**Danio rerio xpo1a – Exportin-1 [E7F0E8]**

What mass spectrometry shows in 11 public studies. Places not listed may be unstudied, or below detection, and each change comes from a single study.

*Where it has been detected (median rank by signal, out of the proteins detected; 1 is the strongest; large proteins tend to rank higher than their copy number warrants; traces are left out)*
- gastrointestinal tract [no. 300 of 1700 (1 study)]
- larva [no. 590 of 6000 (1 study)]
- testis [no. 420 of 1100 (1 study)]
- PAC2 cells [no. 1500 of 6400 (1 study)]
- endothelial cells [no. 940 of 2000 (1 study)]
- embryo [no. 1700 of 5700 (2 studies, 1400 to 2000)]
- larval trunk [no. 2100 of 5700 (1 study)]
- sperm [no. 2200 of 4700 (1 study)]
- liver [no. 2300 of 5200 (1 study)]
- atrium [no. 2900 of 5300 (1 study)]
- ventricle [no. 2900 of 5000 (1 study)]

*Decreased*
- zebrafish PAC2 embryonic cell line cultured cells; day 28 (late stationary phase) vs day 4 (early exponential phase): 1.7x (n=3)